Trypanosoma brucei Tb927.3.2600 ATP-dependent DEAD/H RNA helicase, putative

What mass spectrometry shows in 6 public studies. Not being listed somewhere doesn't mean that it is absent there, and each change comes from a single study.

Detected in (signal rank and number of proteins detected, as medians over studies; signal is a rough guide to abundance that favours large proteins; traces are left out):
bloodstream form; no. 140 of 3900 (1 study)
cultured cells; no. 320 of 3700 (4 studies, 99 to 440)

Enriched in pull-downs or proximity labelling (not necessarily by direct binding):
anti-Myc pull-downs from digitonin-extracted mitochondria-enriched lysates of procyclic Trypanosoma brucei cells; mtTF1-myc pull-down (tetracycline-induced) vs uninduced control pull-down: quantified only in mtTF1-myc induced (n=3)